# ELOC, Elongin-C in Bos taurus

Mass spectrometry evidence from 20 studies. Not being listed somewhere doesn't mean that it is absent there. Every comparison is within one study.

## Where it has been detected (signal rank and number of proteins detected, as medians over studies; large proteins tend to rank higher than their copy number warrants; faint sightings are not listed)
  granulosa cells [rank 340 of 4100 (1 study)]
  submandibular gland [rank 330 of 3100 (1 study)]
  testis [rank 790 of 4400 (1 study)]
  corpus luteum [rank 650 of 1700 (1 study)]
  oocytes [rank 480 of 840 (1 study)]
  MDBK cells [rank 990 of 3100 (1 study)]
  cumulus cells [rank 840 of 2100 (1 study)]
  arcuate nucleus [rank 1200 of 4300 (1 study)]
  MDBK cells (Bos taurus with Caprine alphaherpesvirus 1) [rank 1100 of 3100 (1 study)]
  endometrial epithelial cells [rank 820 of 1700 (1 study)]
  anterior pituitary [rank 1400 of 3800 (1 study)]
  blastocyst [rank 1100 of 2300 (1 study)]
  kidney [rank 1700 of 5200 (1 study)]
  sperm [rank 1000 of 1700 (3 studies, 750 to 1100)]
  myoblasts [rank 1800 of 4800 (1 study)]
  rumen epithelium [rank 1500 of 3000 (1 study)]
  4-6 cell embryo [rank 1100 of 1600 (1 study)]

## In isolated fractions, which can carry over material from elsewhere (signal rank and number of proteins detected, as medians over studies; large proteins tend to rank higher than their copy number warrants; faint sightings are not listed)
  oviduct, decellularized extracellular matrix [rank 200 of 2500 (1 study)]
  endometrium, decellularized extracellular matrix [rank 260 of 1900 (1 study)]
  ovarian cortex, decellularized extracellular matrix [rank 300 of 1900 (1 study)]
  ovarian medulla, decellularized extracellular matrix [rank 340 of 2200 (1 study)]
  heart, mitochondria [rank 1000 of 3500 (1 study)]